## Zea mays LOC100286020, Photosystem I reaction center subunit psaK, chloroplastic

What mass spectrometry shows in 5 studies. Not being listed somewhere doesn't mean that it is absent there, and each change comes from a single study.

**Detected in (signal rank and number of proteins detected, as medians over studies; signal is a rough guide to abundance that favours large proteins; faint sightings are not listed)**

* leaf: no. 27 of 1500 (3 studies, 23 to 190)
* leaf (Zea mays with Bipolaris maydis): no. 91 of 680 (1 study)

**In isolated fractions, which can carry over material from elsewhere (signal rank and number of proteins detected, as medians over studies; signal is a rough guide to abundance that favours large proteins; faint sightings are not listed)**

* leaf, depleted of abundant proteins: no. 350 of 2100 (1 study)

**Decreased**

* leaves of popcorn maize seedlings of the osmotic-tolerant inbred line 1824-2 | PEG osmotic stress vs control in tolerant line | 8.3x (n=3)
* leaves of popcorn maize seedlings of the osmotic-sensitive inbred line 1877-3 | PEG osmotic stress vs control in sensitive line | 30x (n=3)